# RPS20, Small ribosomal subunit protein uS10, Sus scrofa

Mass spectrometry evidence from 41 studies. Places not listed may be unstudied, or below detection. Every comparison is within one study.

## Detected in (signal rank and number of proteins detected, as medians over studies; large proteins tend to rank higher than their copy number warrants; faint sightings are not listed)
- pancreatic ductal organoids | #120 of 8300 (1 study)
- pancreas | #110 of 6500 (2 studies, 83 to 140)
- cecum | #180 of 3500 (1 study)
- articular cartilage | #78 of 520 (1 study)
- muscle satellite cells | #180 of 2700 (1 study)
- proximal colon | #260 of 3500 (1 study)
- stomach pylorus | #280 of 3000 (1 study)
- liver | #370 of 3700 (2 studies, 140 to 610)
- lung | #420 of 4600 (1 study)
- airway leukocytes | #300 of 2400 (1 study)
- IPEC-J2 cells (Sus scrofa with Salmonella enterica) | #290 of 2100 (1 study)
- jejunum | #380 of 3500 (1 study)
- right ventricle | #520 of 5000 (1 study)
- peripheral blood mononuclear cells | #390 of 2800 (1 study)
- left ventricle | #550 of 5000 (1 study)
- mandibular alveolar bone | #160 of 400 (1 study)
- duodenum | #490 of 3500 (1 study)
- maxillary alveolar bone | #180 of 430 (1 study)
- IPEC-J2 cells | #400 of 2000 (1 study)
- adenohypophysis | #450 of 2600 (1 study)
- left atrium | #660 of 5200 (1 study)
- oocytes | #400 of 1700 (1 study)
- lung | #640 of 4200 (2 studies, 620 to 660)
- right atrium | #720 of 5200 (1 study)
- jejunum (Sus scrofa domesticus with Porcine epidemic diarrhea virus) | #380 of 1300 (1 study)
- retina | #270 of 610 (1 study)
- skeletal muscle | #500 of 2100 (3 studies, 490 to 990)
- kidney | #690 of 3300 (1 study)
- lung upper lobe | #650 of 2900 (1 study)
- longissimus dorsi muscle | #880 of 5100 (1 study)
- ileum | #720 of 3300 (1 study)
- lung lower lobe | #720 of 3200 (1 study)
- heart left ventricle | #630 of 2400 (2 studies, 410 to 840)
- distal colon | #750 of 3200 (1 study)
- skeletal muscle (thigh) | #560 of 1700 (1 study)
- granulosa cells | #890 of 4300 (1 study)
- skeletal muscle (upper arm) | #550 of 1600 (1 study)
- jejunum | #530 of 1300 (1 study)
- liver | #580 of 1500 (1 study)
- triceps brachii muscle | #460 of 950 (1 study)
- pituitary gland | #1300 of 6400 (1 study)
- heart | #760 of 2000 (2 studies, 470 to 1000)
- biceps femoris muscle | #540 of 910 (1 study)
- glomerulus | #710 of 1400 (1 study)
- breast | #910 of 2200 (1 study)
- vocal fold | #850 of 1600 (1 study)
- caudate nucleus | #1600 of 5100 (1 study)
- small intestine submucosa | #870 of 1300 (1 study)
- cerebral cortex | #1600 of 4600 (1 study)
- fermented sausage (Sus scrofa with Lactococcus lactis) | #1200 of 1900 (1 study)
- endometrium | #2000 of 5100 (1 study)
- anterior pituitary cells | #2700 of 6400 (1 study)

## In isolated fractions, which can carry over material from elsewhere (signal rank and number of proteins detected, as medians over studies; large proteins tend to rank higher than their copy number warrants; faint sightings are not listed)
- small intestine, extracellular matrix | #86 of 700 (1 study)
- stomach, extracellular matrix | #82 of 560 (1 study)
- liver, microsomes | #160 of 1000 (2 studies, 24 to 300)
- gastric parietal cells, tubulovesicles | #680 of 2400 (1 study)
- gastric parietal cells, stimulation-associated vesicles | #690 of 2400 (1 study)

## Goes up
- liver microsomes of Göttingen minipigs | postnatal day 3 vs adult | 1.8-fold (n=4)
- liver microsomes of Göttingen minipigs | postnatal day 1 vs adult | 1.7-fold (n=4)
- liver microsomes of Göttingen minipigs | gestational day 108 vs adult | 1.8-fold (n=4)